# NVIE_013750, Alkyl hydroperoxide reductase in Nitrososphaera viennensis

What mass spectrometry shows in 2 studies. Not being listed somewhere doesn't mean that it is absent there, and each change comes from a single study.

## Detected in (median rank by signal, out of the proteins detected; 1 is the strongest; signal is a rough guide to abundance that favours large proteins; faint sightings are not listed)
- cultured cells — rank 34 of 1100 (2 studies, 21 to 46)

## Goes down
- 0.1 mM vs 2 mM inorganic carbon, with catalase — Nitrososphaera viennensis strain EN76 cultures — 2.3x (n=9)
- 0 mM vs 0.25 mM inorganic carbon, with pyruvate — Nitrososphaera viennensis strain EN76 cultures — 1.7x (n=5)